**Liver lipidome of Ldlr-/- mice fed trans- versus cis-unsaturated high-fat diets**

Ldlr-deficient mice were fed one of two 60% high-fat diets for 16 weeks. The trans diet was made entirely from a partially hydrogenated vegetable shortening, and the cis diet from lard and olive oil. Because the fat sources differ, the diets also differ in their overall fatty acid makeup, not only in double-bond geometry. Liver glycerolipids, phospholipids and cholesteryl esters were measured by LC-MS.

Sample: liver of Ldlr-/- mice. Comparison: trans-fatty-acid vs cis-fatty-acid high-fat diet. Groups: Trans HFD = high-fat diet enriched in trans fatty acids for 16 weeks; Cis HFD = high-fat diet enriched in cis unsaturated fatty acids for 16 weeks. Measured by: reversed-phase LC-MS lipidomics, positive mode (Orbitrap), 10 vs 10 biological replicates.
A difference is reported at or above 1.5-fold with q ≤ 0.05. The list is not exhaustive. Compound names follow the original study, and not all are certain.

Of 148 compounds tested, 31 were higher and 31 lower in “Trans HFD” than in “Cis HFD”.

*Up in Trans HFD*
Molecule	Fold	Replicates agreeing
TG 50:6	5.4x	10/10
PE 34:4	4.1x	10/10
LPE 22:5	3.9x	10/10
TG 50:5	3.2x	10/10
LPC 22:5	3.1x	10/10
LPC 16:1	2.9x	10/10
LPE 18:2	2.9x	10/10
DG 34:3	2.3x	10/10
TG 52:8	2x	10/10
LPE 18:1	2x	10/10
LPC 22:3	2x	10/10
DG 32:2	2x	10/10
DG 36:3	2x	10/10
PC 38:8	1.9x	10/10
PC 34:4	1.9x	10/10
PC 34:3	1.9x	10/10
TG 50:4	1.9x	10/10
DG 38:2	1.8x	10/10
TG 48:3	1.8x	10/10
TG 52:7	1.8x	10/10
PE 34:2	1.7x	10/10
TG 58:3	1.7x	10/10
PE 36:3	1.7x	10/10
PC 32:1	1.7x	10/10
PC 40:5	1.6x	10/10
LPC 18:3	1.6x	10/10
DG 38:3	1.6x	10/10
TG 52:6	1.6x	10/10
PE 34:1	1.6x	9/10
TG 58:4	1.5x	10/10
PC 36:6	1.5x	10/10

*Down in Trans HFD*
Compound	Fold	Replicates agreeing
TG 58:8	8.2x	10/10
TG 56:8	8x	10/10
TG 56:7	6.3x	10/10
CE 20:4	4.2x	10/10
TG 60:8	3.6x	10/10
TG 58:7	3.5x	10/10
CE 22:4	3.4x	10/10
LPC 20:0	3x	10/10
TG 56:6	2.8x	10/10
TG 54:7	2.6x	10/10
TG 58:6	2.6x	10/10
TG 54:8	2.4x	10/10
PC 36:0	2.2x	10/10
DG 38:6	2.2x	10/10
LPC 22:6	2.2x	10/10
PC 34:0	2.1x	10/10
LPE 22:6	2x	10/10
TG 60:7	2x	9/10
LPC 24:0	2x	10/10
CE 20:3	1.9x	9/10
LPC 18:0	1.9x	10/10
CE 18:1	1.9x	9/10
PC 38:3	1.8x	10/10
TG 56:5	1.8x	10/10
LPC 24:1	1.8x	10/10
TG 54:6	1.7x	10/10
PC 38:6	1.7x	10/10
PC 40:8	1.7x	10/10
PC 38:4	1.7x	10/10
LPC 22:0	1.5x	10/10
LPC 16:0	1.5x	10/10

On the trans diet, long triacylglycerols (54 or more carbons) with seven or eight double bonds are much lower (TG 58:8, TG 56:8, TG 56:7), as are CE 20:4 and CE 22:4. TG 50:6, PE 34:4 and LPE 22:5 are higher. These shifts likely reflect the different polyunsaturated fatty acid supply of the two fat sources as well as trans fats, and sum compositions cannot separate trans from cis isomers.